Title: Glucosylceramidase beta 3 (gene/pseudogene) (GBA3), Sus scrofa

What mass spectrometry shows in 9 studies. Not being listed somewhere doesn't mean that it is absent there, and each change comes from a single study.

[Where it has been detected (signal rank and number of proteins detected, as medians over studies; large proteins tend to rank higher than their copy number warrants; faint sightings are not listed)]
• kidney  rank 140 of 3300 (1 study)
• jejunum  rank 200 of 3500 (1 study)
• liver  rank 550 of 3700 (2 studies)
• duodenum  rank 560 of 3500 (1 study)
• ileum  rank 1100 of 3300 (1 study)
• stomach pylorus  rank 1200 of 3000 (1 study)
• pancreas  rank 1800 of 6500 (2 studies, 1100 to 2500)
• small intestine submucosa  rank 840 of 1300 (1 study)
• cerebral cortex  rank 1700 of 4600 (1 study)

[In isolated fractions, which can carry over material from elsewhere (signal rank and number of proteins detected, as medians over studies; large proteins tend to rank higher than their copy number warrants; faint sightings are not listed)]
• kidney, cytosol  rank 73 of 1600 (1 study)
• liver, cytosol  rank 340 of 1300 (1 study)

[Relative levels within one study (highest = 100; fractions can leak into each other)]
• jejunum 100, distal colon 41, proximal colon 37

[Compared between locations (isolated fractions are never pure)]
• jejunum vs proximal colon — gastrointestinal mucus of adult pig — 2.6× higher (n=3)